Protein content of extracellular vesicles isolated from cattle ovarian follicular fluid by size exclusion chromatography (rows 1–293 of 4692)

Follicular fluid surrounds the oocyte inside the ovarian follicle and carries extracellular vesicles, small membrane-bound particles that shuttle proteins, RNAs and lipids between cells. Here vesicles were recovered from bovine follicular fluid by size exclusion chromatography, which separates particles by size rather than by pelleting them as ultracentrifugation does. Such vesicle preparations were studied as a supplement during in vitro maturation of cumulus-oocyte complexes.

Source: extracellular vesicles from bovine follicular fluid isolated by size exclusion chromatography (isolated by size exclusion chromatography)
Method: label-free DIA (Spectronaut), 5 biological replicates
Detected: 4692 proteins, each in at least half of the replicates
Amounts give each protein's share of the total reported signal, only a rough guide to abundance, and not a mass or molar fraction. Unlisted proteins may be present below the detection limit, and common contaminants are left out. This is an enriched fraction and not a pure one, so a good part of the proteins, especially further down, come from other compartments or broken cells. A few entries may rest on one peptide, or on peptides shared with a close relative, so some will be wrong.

| rank | gene | protein name | abundance (%) | found in |
| --- | --- | --- | --- | --- |
| 1 | MFGE8 | Milk fat globule-EGF factor 8 protein | 6.8 | 5/5 |
| 2 | VCAN | Versican | 4.6 | 5/5 |
| 3 | LOC113881709 | Histone H4 | 3.1 | 5/5 |
| 4 | LOC113904812 | Histone H4 | 2.5 | 5/5 |
| 5 | A0A4W2HPP0 | Histone H2A | 2.3 | 5/5 |
| 6 | CLU | Clusterin | 1.5 | 5/5 |
| 7 | FBLN1 | Fibulin-1 | 1.5 | 5/5 |
| 8 | FGG | Fibrinogen gamma chain | 1.3 | 5/5 |
| 9 | FGA | Fibrinogen alpha chain | 1.2 | 5/5 |
| 10 | ALB | Albumin | 1 | 5/5 |
| 11 | FGB | Fibrinogen beta chain | 0.96 | 5/5 |
| 12 | HSPB1 | Heat shock protein beta-1 | 0.94 | 5/5 |
| 13 | APOA1 | Apolipoprotein A1 | 0.8 | 5/5 |
| 14 | A0A4W2FLG6 | Ig-like domain-containing protein | 0.78 | 5/5 |
| 15 | HSPG2 | Heparan sulfate proteoglycan 2 | 0.75 | 5/5 |
| 16 | GAPDH | Glyceraldehyde-3-phosphate dehydrogenase | 0.75 | 5/5 |
| 17 | HSPA8 | Heat shock protein family A (Hsp70) member 8 | 0.7 | 5/5 |
| 18 | ITIH1 | Inter-alpha-trypsin inhibitor heavy chain 1 | 0.65 | 5/5 |
| 19 | FN1 | Fibronectin | 0.63 | 5/5 |
| 20 | PTGFRN | Prostaglandin F2 receptor inhibitor | 0.62 | 5/5 |
| 21 | ITIH2 | Inter-alpha-trypsin inhibitor heavy chain 2 | 0.59 | 5/5 |
| 22 | A2M | Alpha-2-macroglobulin | 0.5 | 5/5 |
| 23 | SRGN | Serglycin | 0.5 | 5/5 |
| 24 | BPHL | Biphenyl hydrolase like | 0.5 | 5/5 |
| 25 | LOC113887723 | Histone H2B | 0.49 | 5/5 |
| 26 | HAPLN3 | Hyaluronan and proteoglycan link protein 3 | 0.48 | 5/5 |
| 27 | RPL27A | Large ribosomal subunit protein uL15 | 0.47 | 5/5 |
| 28 | RPL14 | Large ribosomal subunit protein eL14 | 0.47 | 5/5 |
| 29 | LOC113895043 | Serotransferrin | 0.45 | 5/5 |
| 30 | C3 | Complement C3 | 0.44 | 5/5 |
| 31 | RPL4 | Large ribosomal subunit protein uL4 | 0.43 | 5/5 |
| 32 | LOC113906854 | Tubulin alpha chain | 0.43 | 5/5 |
| 33 | HTRA1 | HtrA serine peptidase 1 | 0.4 | 5/5 |
| 34 | STRA6 | Stimulated by retinoic acid 6 | 0.4 | 5/5 |
| 35 | PKM | Pyruvate kinase | 0.37 | 5/5 |
| 36 | A0A4W2FKV8 | Ig-like domain-containing protein | 0.36 | 5/5 |
| 37 | EEF1A1 | Elongation factor 1-alpha | 0.35 | 5/5 |
| 38 | ATP1A1 | Sodium/potassium-transporting ATPase subunit alpha | 0.35 | 5/5 |
| 39 | APOE | Apolipoprotein E | 0.34 | 5/5 |
| 40 | TUBB4B | Tubulin beta chain | 0.32 | 5/5 |
| 41 | RPS6 | 40S ribosomal protein S6 | 0.31 | 5/5 |
| 42 | C9 | Complement C9 | 0.3 | 5/5 |
| 43 | RPL6 | 60S ribosomal protein L6 | 0.3 | 5/5 |
| 44 | HSP90AB1 | Heat shock protein 90 alpha family class B member 1 | 0.29 | 5/5 |
| 45 | LOC113906359 | Apolipoprotein R-like | 0.29 | 5/5 |
| 46 | F2 | Prothrombin | 0.28 | 5/5 |
| 47 | RPLP0 | 60S acidic ribosomal protein P0 | 0.27 | 5/5 |
| 48 | CLTC | Clathrin heavy chain | 0.27 | 5/5 |
| 49 | AMBP | Protein AMBP | 0.27 | 5/5 |
| 50 | TUBB | Tubulin beta chain | 0.26 | 5/5 |
| 51 | CALM2 | Calmodulin 1 | 0.26 | 5/5 |
| 52 | RPS8 | 40S ribosomal protein S8 | 0.26 | 5/5 |
| 53 | RPL18 | Ribosomal protein L18 | 0.25 | 5/5 |
| 54 | RPS3 | Small ribosomal subunit protein uS3 | 0.25 | 5/5 |
| 55 | RPS18 | Small ribosomal subunit protein uS13 | 0.24 | 5/5 |
| 56 | SDCBP | Syndecan binding protein | 0.23 | 5/5 |
| 57 | LOC113882304 | Glutathione S-transferase | 0.23 | 5/5 |
| 58 | MAL2 | Mal, T cell differentiation protein 2 | 0.22 | 5/5 |
| 59 | LOC113881649 | Histone H1.3 | 0.21 | 5/5 |
| 60 | ACTBL2 | Actin beta like 2 | 0.21 | 5/5 |
| 61 | DDX5 | Probable ATP-dependent RNA helicase DDX5 | 0.21 | 5/5 |
| 62 | RAN | GTP-binding nuclear protein Ran | 0.2 | 5/5 |
| 63 | PTX3 | Pentraxin 3 | 0.2 | 5/5 |
| 64 | HSD17B1 | Estradiol 17-beta-dehydrogenase | 0.2 | 5/5 |
| 65 | SERPIND1 | Serpin family D member 1 | 0.2 | 5/5 |
| 66 | APOA4 | Apolipoprotein A4 | 0.2 | 5/5 |
| 67 | SERPINH1 | Serpin H1 | 0.18 | 5/5 |
| 68 | SERINC5 | Serine incorporator 5 | 0.18 | 5/5 |
| 69 | RPL7A | 60S ribosomal protein L7a | 0.18 | 5/5 |
| 70 | TUBB2A | Tubulin beta chain | 0.17 | 5/5 |
| 71 | ITGA6 | Integrin subunit alpha 6 | 0.17 | 5/5 |
| 72 | GPX1 | Glutathione peroxidase | 0.16 | 5/5 |
| 73 | IGF2R | Insulin like growth factor 2 receptor | 0.16 | 5/5 |
| 74 | ANXA5 | Annexin | 0.16 | 5/5 |
| 75 | HPX | Hemopexin | 0.16 | 5/5 |
| 76 | ACTC1 | Actin alpha cardiac muscle 1 | 0.16 | 5/5 |
| 77 | ACTB | Actin beta | 0.16 | 5/5 |
| 78 | CP | Ceruloplasmin | 0.16 | 5/5 |
| 79 | FST | Follistatin | 0.15 | 5/5 |
| 80 | PDIA3 | Protein disulfide-isomerase | 0.15 | 5/5 |
| 81 | ITGB1 | Integrin beta | 0.15 | 5/5 |
| 82 | SERPINE2 | Serpin family E member 2 | 0.15 | 5/5 |
| 83 | VAMP3 | Calmodulin binding transcription activator 1 | 0.14 | 5/5 |
| 84 | RPL7 | Ribosomal protein L7 | 0.14 | 5/5 |
| 85 | PCBP1 | Poly(rC) binding protein 1 | 0.14 | 5/5 |
| 86 | CLEC3A | C-type lectin domain family 3 member A | 0.14 | 5/5 |
| 87 | PLP2 | Proteolipid protein 2 | 0.14 | 5/5 |
| 88 | CCT8 | T-complex protein 1 subunit theta | 0.14 | 5/5 |
| 89 | APOA2 | Apolipoprotein A-II | 0.13 | 5/5 |
| 90 | BLVRA | Biliverdin reductase A | 0.13 | 5/5 |
| 91 | VIM | Vimentin | 0.13 | 5/5 |
| 92 | HSP90B1 | Heat shock protein 90 beta family member 1 | 0.13 | 5/5 |
| 93 | HABP2 | Hyaluronan binding protein 2 | 0.13 | 5/5 |
| 94 | HSP90AA1 | Heat shock protein 90 alpha family class A member 1 | 0.13 | 5/5 |
| 95 | NTN1 | Netrin-1 | 0.13 | 5/5 |
| 96 | LOC113876266 | Large ribosomal subunit protein uL5 | 0.13 | 5/5 |
| 97 | ARHGEF11 | Rho guanine nucleotide exchange factor 11 | 0.13 | 4/5 |
| 98 | RPL36 | 60S ribosomal protein L36 | 0.12 | 5/5 |
| 99 | A0A4W2FLC9 | Ig-like domain-containing protein | 0.12 | 5/5 |
| 100 | PCBP2 | Poly(rC) binding protein 2 | 0.12 | 5/5 |
| 101 | MVP | Major vault protein | 0.12 | 5/5 |
| 102 | RPL13A | Large ribosomal subunit protein uL13 | 0.12 | 5/5 |
| 103 | VCP | Transitional endoplasmic reticulum ATPase | 0.12 | 5/5 |
| 104 | LOC113905586 | Hemoglobin fetal subunit beta | 0.12 | 5/5 |
| 105 | HNRNPU | Heterogeneous nuclear ribonucleoprotein U | 0.12 | 5/5 |
| 106 | GPX3 | Glutathione peroxidase | 0.12 | 5/5 |
| 107 | PAPSS2 | 3'-phosphoadenosine 5'-phosphosulfate synthase 2 | 0.12 | 5/5 |
| 108 | GSN | Gelsolin | 0.11 | 5/5 |
| 109 | HNRNPK | Heterogeneous nuclear ribonucleoprotein K | 0.11 | 5/5 |
| 110 | SERPINF2 | Serpin family F member 2 | 0.11 | 5/5 |
| 111 | CD81 | Tetraspanin | 0.11 | 5/5 |
| 112 | PRPS1 | ribose-phosphate diphosphokinase | 0.11 | 5/5 |
| 113 | TUBB1 | Tubulin beta chain | 0.11 | 5/5 |
| 114 | DDX31 | ATP-dependent RNA helicase | 0.11 | 5/5 |
| 115 | LOC113882660 | Large ribosomal subunit protein uL22 | 0.11 | 5/5 |
| 116 | RPL12 | Large ribosomal subunit protein uL11 | 0.11 | 5/5 |
| 117 | RPS16 | Ribosomal protein S16 | 0.11 | 5/5 |
| 118 | TLL2 | Metalloendopeptidase | 0.1 | 5/5 |
| 119 | ATP1B1 | Sodium/potassium-transporting ATPase subunit beta | 0.1 | 5/5 |
| 120 | YWHAQ | 14-3-3 protein theta | 0.099 | 5/5 |
| 121 | CCT4 | T-complex protein 1 subunit delta | 0.099 | 5/5 |
| 122 | SNRPD3 | Small nuclear ribonucleoprotein Sm D3 | 0.098 | 5/5 |
| 123 | PGK1 | Phosphoglycerate kinase | 0.098 | 5/5 |
| 124 | IGFALS | Insulin like growth factor binding protein acid labile subunit | 0.098 | 5/5 |
| 125 | RPS27A | Ubiquitin-ribosomal protein eS31 fusion protein | 0.097 | 5/5 |
| 126 | ARF4 | ADP-ribosylation factor | 0.097 | 5/5 |
| 127 | RPS13 | Small ribosomal subunit protein uS15 | 0.097 | 5/5 |
| 128 | DYNC1H1 | Dynein cytoplasmic 1 heavy chain 1 | 0.096 | 5/5 |
| 129 | MDH2 | Malate dehydrogenase | 0.096 | 5/5 |
| 130 | C7 | Complement C7 | 0.095 | 5/5 |
| 131 | LRP1 | LDL receptor related protein 1 | 0.095 | 5/5 |
| 132 | DAG1 | Dystroglycan 1 | 0.093 | 5/5 |
| 133 | RPS2 | Small ribosomal subunit protein uS5 | 0.093 | 5/5 |
| 134 | RPS14 | Ribosomal protein S14 | 0.09 | 5/5 |
| 135 | CCT3 | T-complex protein 1 subunit gamma | 0.09 | 5/5 |
| 136 | MYL6 | Myosin light chain 6 | 0.088 | 5/5 |
| 137 | RPL5 | Ribosomal protein L5 | 0.087 | 5/5 |
| 138 | LAMP2 | Lysosomal associated membrane protein 2 | 0.086 | 5/5 |
| 139 | AHSG | Alpha-2-HS-glycoprotein | 0.086 | 5/5 |
| 140 | PPIB | Peptidyl-prolyl cis-trans isomerase | 0.086 | 5/5 |
| 141 | RPSA | Small ribosomal subunit protein uS2 | 0.086 | 5/5 |
| 142 | CRK | Tyrosine 3-monooxygenase/tryptophan 5-monooxygenase activation protein epsilon | 0.085 | 5/5 |
| 143 | LOC113891342 | Histone H2A | 0.085 | 5/5 |
| 144 | FASN | Fatty acid synthase | 0.084 | 5/5 |
| 145 | CPD | Carboxypeptidase D | 0.084 | 5/5 |
| 146 | LOC113891189 | Aldose reductase | 0.083 | 5/5 |
| 147 | CMTM3 | CKLF like MARVEL transmembrane domain containing 3 | 0.083 | 5/5 |
| 148 | TCP1 | T-complex protein 1 subunit alpha | 0.081 | 5/5 |
| 149 | RTN4 | Reticulon | 0.081 | 5/5 |
| 150 | SOD3 | Superoxide dismutase | 0.081 | 5/5 |
| 151 | DHX9 | RNA helicase | 0.081 | 5/5 |
| 152 | HNRNPM | Heterogeneous nuclear ribonucleoprotein M | 0.08 | 5/5 |
| 153 | EGFR | Receptor protein-tyrosine kinase | 0.079 | 5/5 |
| 154 | RPL13 | 60S ribosomal protein L13 | 0.079 | 5/5 |
| 155 | HNRNPDL | Heterogeneous nuclear ribonucleoprotein D | 0.078 | 5/5 |
| 156 | A1BG | Alpha-1-B glycoprotein | 0.077 | 5/5 |
| 157 | CD63 | Tetraspanin | 0.077 | 5/5 |
| 158 | ARF3 | peptidylprolyl isomerase | 0.077 | 5/5 |
| 159 | RPL8 | Large ribosomal subunit protein uL2 | 0.076 | 5/5 |
| 160 | LOC113881738 | 40S ribosomal protein S4 | 0.076 | 5/5 |
| 161 | COPA | Coatomer subunit alpha | 0.075 | 5/5 |
| 162 | HSPA5 | 78 kDa glucose-regulated protein | 0.074 | 5/5 |
| 163 | GNG10 | Guanine nucleotide-binding protein subunit gamma | 0.074 | 5/5 |
| 164 | CCT2 | T-complex protein 1 subunit beta | 0.073 | 5/5 |
| 165 | YBX1 | Y-box binding protein 1 | 0.073 | 5/5 |
| 166 | LOC113881524 | Complement C4 | 0.072 | 5/5 |
| 167 | VWA1 | von Willebrand factor A domain containing 1 | 0.072 | 5/5 |
| 168 | EDIL3 | EGF like repeats and discoidin domains 3 | 0.071 | 5/5 |
| 169 | ANXA6 | Annexin | 0.071 | 5/5 |
| 170 | PREP | Prolyl endopeptidase | 0.07 | 5/5 |
| 171 | RPS11 | Small ribosomal subunit protein uS17 | 0.07 | 5/5 |
| 172 | KNG1 | Kininogen 1 | 0.07 | 5/5 |
| 173 | AHCY | Adenosylhomocysteinase | 0.069 | 5/5 |
| 174 | RPL30 | Large ribosomal subunit protein eL30 | 0.069 | 5/5 |
| 175 | ITGA2 | Integrin subunit alpha 2 | 0.069 | 5/5 |
| 176 | KRTCAP2 | Keratinocyte-associated protein 2 | 0.069 | 5/5 |
| 177 | APOD | Apolipoprotein D | 0.068 | 5/5 |
| 178 | ROR2 | Receptor tyrosine kinase like orphan receptor 2 | 0.068 | 5/5 |
| 179 | LGALS3BP | Galectin-3-binding protein | 0.067 | 5/5 |
| 180 | SERPINA1 | Serpin family A member 1 | 0.067 | 5/5 |
| 181 | LDHB | L-lactate dehydrogenase | 0.067 | 5/5 |
| 182 | ANXA2 | Annexin | 0.067 | 5/5 |
| 183 | LOC113905817 | Apolipoprotein C-III | 0.067 | 5/5 |
| 184 | HNRNPA2B1 | Heterogeneous nuclear ribonucleoproteins A2/B1 | 0.067 | 5/5 |
| 185 | CD82 | Tetraspanin | 0.067 | 5/5 |
| 186 | GNB2 | G protein subunit beta 2 | 0.066 | 5/5 |
| 187 | RPL28 | Large ribosomal subunit protein eL28 | 0.065 | 5/5 |
| 188 | MYH11 | Myosin heavy chain 11 | 0.065 | 5/5 |
| 189 | H1-10 | Histone H1x | 0.065 | 5/5 |
| 190 | SLC29A1 | Solute carrier family 29 member 1 (Augustine blood group) | 0.065 | 5/5 |
| 191 | ATP5MF | ATP synthase subunit f, mitochondrial | 0.065 | 5/5 |
| 192 | A0A4W2G7S8 | Heat shock protein family A (Hsp70) member 1B | 0.065 | 5/5 |
| 193 | LOC113892681 | Protein HP-25 homolog 2 | 0.064 | 5/5 |
| 194 | RPL24 | Ribosomal protein L24 | 0.064 | 5/5 |
| 195 | GC | Vitamin D-binding protein | 0.064 | 5/5 |
| 196 | EEF2 | Death associated protein kinase 3 | 0.064 | 5/5 |
| 197 | RPL10 | Ribosomal protein L10 | 0.063 | 5/5 |
| 198 | SLC22A3 | Solute carrier family 22 member 3 | 0.063 | 5/5 |
| 199 | A0A4W2HHW4 | Ig-like domain-containing protein | 0.063 | 5/5 |
| 200 | GNAI2 | G protein subunit alpha i2 | 0.062 | 5/5 |
| 201 | LOC113885414 | Conglutinin | 0.062 | 5/5 |
| 202 | A0A4W2HRK8 | Ig-like domain-containing protein | 0.062 | 5/5 |
| 203 | LOC113883034 | Myosin regulatory light polypeptide 9 | 0.062 | 5/5 |
| 204 | RPN1 | Dolichyl-diphosphooligosaccharide--protein glycosyltransferase subunit 1 | 0.062 | 5/5 |
| 205 | LMAN2 | Lectin, mannose binding 2 | 0.062 | 5/5 |
| 206 | PGD | 6-phosphogluconate dehydrogenase, decarboxylating | 0.062 | 5/5 |
| 207 | STX7 | Syntaxin 7 | 0.062 | 5/5 |
| 208 | PPIA | Peptidyl-prolyl cis-trans isomerase | 0.061 | 5/5 |
| 209 | COPG1 | Coatomer subunit gamma | 0.061 | 5/5 |
| 210 | ZBTB40 | Complement C1q A chain | 0.061 | 5/5 |
| 211 | ITGAV | Integrin subunit alpha V | 0.061 | 5/5 |
| 212 | LRG1 | Leucine rich alpha-2-glycoprotein 1 | 0.06 | 5/5 |
| 213 | PLG | Plasminogen | 0.06 | 5/5 |
| 214 | WDR45 | PRA1 family protein | 0.06 | 5/5 |
| 215 | CAD | CAD protein | 0.06 | 5/5 |
| 216 | PDIA6 | Protein disulfide-isomerase A6 | 0.06 | 5/5 |
| 217 | DDC | Dopa decarboxylase | 0.06 | 5/5 |
| 218 | TRIM52 | Small ribosomal subunit protein RACK1 | 0.059 | 5/5 |
| 219 | RPL15 | Ribosomal protein L15 | 0.059 | 5/5 |
| 220 | SERPINA10 | Serpin family A member 10 | 0.058 | 5/5 |
| 221 | ATIC | Bifunctional purine biosynthesis protein ATIC | 0.058 | 5/5 |
| 222 | SCARB2 | Nucleoporin 54 | 0.058 | 5/5 |
| 223 | MYOF | Myoferlin | 0.058 | 5/5 |
| 224 | CD9 | Tetraspanin | 0.057 | 5/5 |
| 225 | CPXM1 | Carboxypeptidase X, M14 family member 1 | 0.056 | 5/5 |
| 226 | PRDX6 | Peroxiredoxin-6 | 0.056 | 5/5 |
| 227 | GBA | Glucosylceramidase | 0.056 | 5/5 |
| 228 | A0A4W2GES1 | RRM domain-containing protein | 0.056 | 5/5 |
| 229 | IVNS1ABP | Influenza virus NS1A binding protein | 0.055 | 5/5 |
| 230 | CLTA | Clathrin light chain | 0.055 | 5/5 |
| 231 | RPL18A | 60S ribosomal protein L18a | 0.055 | 5/5 |
| 232 | TARS2 | Extracellular matrix protein 1 | 0.055 | 5/5 |
| 233 | SYPL1 | Synaptophysin like 1 | 0.055 | 5/5 |
| 234 | RUVBL2 | RuvB-like helicase | 0.054 | 5/5 |
| 235 | ATP6V0D1 | V-type proton ATPase subunit | 0.054 | 5/5 |
| 236 | TRIM28 | Tripartite motif containing 28 | 0.053 | 5/5 |
| 237 | A0A4W2FI10 | Ig-like domain-containing protein | 0.053 | 5/5 |
| 238 | RAC1 | Rac family small GTPase 1 | 0.053 | 5/5 |
| 239 | PSMC2 | Proteasome 26S subunit, ATPase 2 | 0.053 | 5/5 |
| 240 | A0A4W2FEC8 | Ig-like domain-containing protein | 0.052 | 5/5 |
| 241 | MTHFD1 | C-1-tetrahydrofolate synthase, cytoplasmic | 0.052 | 5/5 |
| 242 | CA14 | Carbonic anhydrase 14 | 0.052 | 5/5 |
| 243 | PDCD6IP | Programmed cell death 6 interacting protein | 0.052 | 5/5 |
| 244 | ENO1 | phosphopyruvate hydratase | 0.052 | 5/5 |
| 245 | RUVBL1 | RuvB-like helicase | 0.052 | 5/5 |
| 246 | TM9SF3 | Transmembrane 9 superfamily member | 0.052 | 5/5 |
| 247 | COPB2 | Coatomer subunit beta' | 0.052 | 5/5 |
| 248 | RPS9 | Small ribosomal subunit protein uS4 | 0.051 | 5/5 |
| 249 | BMP1 | Metalloendopeptidase | 0.051 | 5/5 |
| 250 | SORT1 | Sortilin 1 | 0.051 | 5/5 |
| 251 | RPS17 | Small ribosomal subunit protein eS17 | 0.05 | 5/5 |
| 252 | PFN2 | Profilin | 0.05 | 5/5 |
| 253 | TGM2 | Transglutaminase 2 | 0.05 | 5/5 |
| 254 | AP2B1 | AP complex subunit beta | 0.049 | 5/5 |
| 255 | SRI | Sorcin | 0.049 | 5/5 |
| 256 | SERPING1 | Serpin family G member 1 | 0.049 | 5/5 |
| 257 | PRDX1 | Peroxiredoxin-1 | 0.049 | 5/5 |
| 258 | SEC31A | SEC31 homolog A, COPII coat complex component | 0.049 | 5/5 |
| 259 | LOC113903101 | 60S ribosomal protein L26-like | 0.048 | 5/5 |
| 260 | RPL22 | Ribosomal protein L22 | 0.048 | 5/5 |
| 261 | RPL36A | Ribosomal protein L36a | 0.048 | 5/5 |
| 262 | ECE1 | Endothelin converting enzyme 1 | 0.047 | 5/5 |
| 263 | ANXA11 | Annexin | 0.047 | 5/5 |
| 264 | TFRC | Transferrin receptor protein 1 | 0.047 | 5/5 |
| 265 | RECK | Reversion inducing cysteine rich protein with kazal motifs | 0.047 | 5/5 |
| 266 | LOC113892995 | Glyceraldehyde-3-phosphate dehydrogenase-like | 0.047 | 5/5 |
| 267 | LOC113880992 | 60S ribosomal protein L32 | 0.047 | 5/5 |
| 268 | GSTM3 | Glutathione S-transferase | 0.047 | 5/5 |
| 269 | RPL27 | 60S ribosomal protein L27 | 0.046 | 5/5 |
| 270 | TMED10 | Transmembrane p24 trafficking protein 10 | 0.046 | 5/5 |
| 271 | GNB1 | G protein subunit beta 1 | 0.046 | 5/5 |
| 272 | FLNA | Filamin A | 0.046 | 5/5 |
| 273 | C8G | Complement C8 gamma chain | 0.046 | 5/5 |
| 274 | A0A4W2C4Z6 | Ig-like domain-containing protein | 0.046 | 5/5 |
| 275 | ITIH4 | Inter-alpha-trypsin inhibitor heavy chain 4 | 0.046 | 5/5 |
| 276 | SFPQ | Splicing factor proline and glutamine rich | 0.046 | 5/5 |
| 277 | ITIH3 | Inter-alpha-trypsin inhibitor heavy chain 3 | 0.046 | 5/5 |
| 278 | YWHAZ | Tyrosine 3-monooxygenase/tryptophan 5-monooxygenase activation protein zeta | 0.045 | 5/5 |
| 279 | CD58 | CD58 molecule | 0.045 | 5/5 |
| 280 | SPON1 | Spondin-1 | 0.045 | 5/5 |
| 281 | RTCB | RNA-splicing ligase RtcB homolog | 0.045 | 5/5 |
| 282 | ST13 | ST13 Hsp70 interacting protein | 0.044 | 5/5 |
| 283 | ANXA4 | Annexin | 0.044 | 5/5 |
| 284 | CDC42 | Cell division control protein 42 homolog | 0.044 | 5/5 |
| 285 | RPL3 | Ribosomal protein L3 | 0.044 | 5/5 |
| 286 | C6 | Complement component C6 | 0.044 | 5/5 |
| 287 | EIF4A2 | ATP-dependent RNA helicase | 0.044 | 5/5 |
| 288 | LDHA | L-lactate dehydrogenase | 0.044 | 5/5 |
| 289 | RAB2A | RAB2A, member RAS oncogene family | 0.044 | 5/5 |
| 290 | A0A4W2E3Z2 | Ig-like domain-containing protein | 0.044 | 5/5 |
| 291 | B4GALT4 | Beta-1,4-galactosyltransferase | 0.043 | 5/5 |
| 292 | MAEA | RING-type E3 ubiquitin transferase | 0.043 | 5/5 |
| 293 | COPB1 | Coatomer subunit beta | 0.043 | 5/5 |

Milk fat globule-EGF factor 8 (lactadherin), which binds phosphatidylserine on vesicle membranes, heads the list, and the vesicle-associated protein PTGFRN is also high. Many abundant proteins are soluble fluid and plasma components, such as fibrinogen chains, albumin, apolipoprotein A1, complement proteins and inter-alpha-trypsin inhibitor heavy chains, alongside follicular matrix proteins like versican. Size-based isolation from a protein-rich fluid co-recovers lipoproteins and soluble proteins, so not every protein listed is carried inside vesicles. Values are each protein's share of the total measured intensity, not absolute amounts.